## Hydrogen peroxide versus untreated Pseudomonas aeruginosa LESlike1 at 2 h

LESlike1, a cystic fibrosis isolate related to the Liverpool epidemic strain, was exposed to 1 mM hydrogen peroxide, its minimal inhibitory concentration, for 2 h. It was compared with untreated cultures harvested at the same time. Hydrogen peroxide causes oxidative damage to proteins, lipids and DNA, and whole-cell proteomes were measured by label-free mass spectrometry.

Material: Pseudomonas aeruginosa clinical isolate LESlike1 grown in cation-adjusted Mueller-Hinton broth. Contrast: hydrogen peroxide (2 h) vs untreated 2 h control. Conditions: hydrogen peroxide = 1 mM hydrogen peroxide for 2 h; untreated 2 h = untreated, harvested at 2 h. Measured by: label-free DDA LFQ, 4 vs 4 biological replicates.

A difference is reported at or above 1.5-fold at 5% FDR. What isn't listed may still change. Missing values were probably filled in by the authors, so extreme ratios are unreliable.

Of 2630 proteins tested, 54 were higher and 17 lower in “hydrogen peroxide” than in “untreated 2 h”.

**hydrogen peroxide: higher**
- UPI0003D59687 [43-fold, 4/4 agree, q=0.001]
- UPI0001890027 [41-fold, 4/4 agree, q=0.003]
- katB (Catalase) [37-fold, 4/4 agree, q=0.002]
- PA0622 (Probable bacteriophage protein) [37-fold, 4/4 agree, q=0.0009]
- PA0848 (Thioredoxin peroxidase) [21-fold, 4/4 agree, q=0.0001]
- UPI0003D5AC24 [19-fold, 4/4 agree, q=0.01]
- UPI000188FE5A [18-fold, 4/4 agree, q=0.004]
- UPI000188FA79 [17-fold, 4/4 agree, q=0.004]
- UPI000188FC9F [17-fold, 4/4 agree, q=0.01]
- recN (DNA repair protein RecN) [12-fold, 4/4 agree, q=0.01]
- PA1466 (Glutathione S-transferase) [12-fold, 4/4 agree, q=0.002]
- PA0623 (Probable bacteriophage protein) [11-fold, 4/4 agree, q=0.01]
- UPI0002CA1FB4 [11-fold, 4/4 agree, q=0.01]
- UPI000188FF0C [11-fold, 4/4 agree, q=0.004]
- UPI0000E8CF49 [7.9-fold, 4/4 agree, q=0.006]
- cynS (Cyanate hydratase) [6.2-fold, 4/4 agree, q=0.03]
- PA2160 (Probable glycosyl hydrolase) [6.1-fold, 4/4 agree, q=0.02]
- ahpF (Alkyl hydroperoxide reductase subunit F) [6.1-fold, 4/4 agree, q=0.0004]
- UPI00002244DE [5.8-fold, 4/4 agree, q=0.0009]
- ohr (Organic hydroperoxide resistance protein) [5.6-fold, 4/4 agree, q=0.006]
- nirS (Nitrite reductase) [5.5-fold, 4/4 agree, q=0.007]
- sodA (Superoxide dismutase [Mn]) [5-fold, 4/4 agree, q=0.03]
- prpD (2-methylcitrate dehydratase) [4.5-fold, 4/4 agree, q=0.01]
- UPI00042F4E4A [4.3-fold, 4/4 agree, q=0.04]
- UPI0001545FBE [4.1-fold, 4/4 agree, q=0.04]
- PA4132 (HTH gntR-type domain-containing protein) [3.9-fold, 4/4 agree, q=0.04]
- fumC2 (Fumarate hydratase class II 2) [3.8-fold, 4/4 agree, q=0.03]
- PA4328 (UspA domain-containing protein) [3.8-fold, 4/4 agree, q=0.005]
- bfrB (Bacterioferritin BfrB) [3.6-fold, 4/4 agree, q=0.0001]
- pirA (Ferric enterobactin receptor PirA) [3.4-fold, 4/4 agree, q=0.04]
- PA3924 (Probable medium-chain acyl-CoA ligase) [3.1-fold, 4/4 agree, q=0.04]
- hldD (ADP-L-glycero-D-manno-heptose-6-epimerase) [3.1-fold, 4/4 agree, q=0.02]
- PA0449 (HotDog ACOT-type domain-containing protein) [2.9-fold, 4/4 agree, q=0.001]
- lasI (Acyl-homoserine-lactone synthase) [2.9-fold, 4/4 agree, q=0.01]
- ahpC (Alkyl hydroperoxide reductase C) [2.4-fold, 4/4 agree, q=0.0003]
- recA (Protein RecA) [2.3-fold, 4/4 agree, q=0.0006]
- PA0962 (Probable dna-binding stress protein) [2.1-fold, 4/4 agree, q=0.002]
- katA (Catalase A) [2.1-fold, 4/4 agree, q=0.0003]
- fusB (Elongation factor G 2) [1.9-fold, 4/4 agree, q=0.05]
- osmE (Osmotically inducible lipoprotein OsmE) [1.8-fold, 4/4 agree, q=0.01]
- pfpI (Protease PfpI) [1.8-fold, 4/4 agree, q=0.04]
- lptF (Lipotoxon F, LptF) [1.7-fold, 4/4 agree, q=0.01]
- potA (Spermidine/putrescine import ATP-binding protein PotA) [1.7-fold, 4/4 agree, q=0.005]
- arcA (Arginine deiminase) [1.7-fold, 4/4 agree, q=0.004]
- PA3691 (DUF4398 domain-containing protein) [1.7-fold, 4/4 agree, q=0.04]
- hutU (Urocanate hydratase) [1.7-fold, 4/4 agree, q=0.03]
- PA4738 (UPF0337 protein PA4738) [1.7-fold, 4/4 agree, q=0.0009]
- arcB (Ornithine carbamoyltransferase, catabolic) [1.6-fold, 4/4 agree, q=0.01]
- PA0459 (Probable ClpA/B protease ATP binding subunit) [1.6-fold, 4/4 agree, q=0.02]
- ppk2 (GDP-polyphosphate phosphotransferase) [1.5-fold, 4/4 agree, q=0.01]
- clpP2 (ATP-dependent Clp protease proteolytic subunit 2) [1.5-fold, 4/4 agree, q=0.04]
- PA2815 (Acyl-coenzyme A dehydrogenase) [1.5-fold, 4/4 agree, q=0.01]
- adhA (alcohol dehydrogenase) [1.5-fold, 4/4 agree, q=0.04]
- oprG (Outer membrane protein OprG) [1.5-fold, 4/4 agree, q=0.002]

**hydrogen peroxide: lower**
- pqsA (Anthranilate--CoA ligase) [5.3-fold, 4/4 agree, q=0.01]
- PA3189 (Probable permease of ABC sugar transporter) [4.1-fold, 4/4 agree, q=0.02]
- PA1339 (Amino acid ABC transporter ATP binding protein) [3.8-fold, 4/4 agree, q=0.03]
- PA4675 (Ferric aerobactin receptor) [2.5-fold, 4/4 agree, q=0.004]
- cysP (Thiosulfate-binding protein) [2.2-fold, 4/4 agree, q=0.02]
- PA3187 (Probable ATP-binding component of ABC transporter) [2-fold, 4/4 agree, q=0.02]
- pqsE (2-aminobenzoylacetyl-CoA thioesterase) [2-fold, 4/4 agree, q=0.03]
- PA5217 (Probable binding protein component of ABC iron transporter PA5217) [1.8-fold, 4/4 agree, q=0.01]
- PA3190 (Probable sugar-binding periplasmic protein) [1.8-fold, 4/4 agree, q=0.002]
- PA1171 (Probable transglycolase) [1.8-fold, 4/4 agree, q=0.02]
- sdhC (Succinate dehydrogenase cytochrome b556 subunit) [1.6-fold, 4/4 agree, q=0.03]
- PA2204 (Probable binding protein component of ABC transporter) [1.6-fold, 4/4 agree, q=0.04]
- ggt (Glutathione hydrolase proenzyme) [1.6-fold, 4/4 agree, q=0.05]
- PA0315 (DUF4399 domain-containing protein) [1.6-fold, 4/4 agree, q=0.04]
- hpd (4-hydroxyphenylpyruvate dioxygenase) [1.5-fold, 4/4 agree, q=0.002]
- PA4333 (Fumarate hydratase class I) [1.5-fold, 4/4 agree, q=0.002]
- acsA1 (Acetyl-coenzyme A synthetase 1) [1.5-fold, 4/4 agree, q=0.005]

Peroxide-detoxifying enzymes rise strongly, including catalase KatB, alkyl hydroperoxide reductase AhpF and AhpC, Ohr, a thioredoxin peroxidase and manganese superoxide dismutase, together with the DNA repair protein RecN and phage-related proteins. Many of the strongest increases are isolate-specific proteins that have no counterpart in strain PAO1 and carry only sequence archive identifiers. The quinolone signal biosynthesis enzymes PqsA and PqsE fall.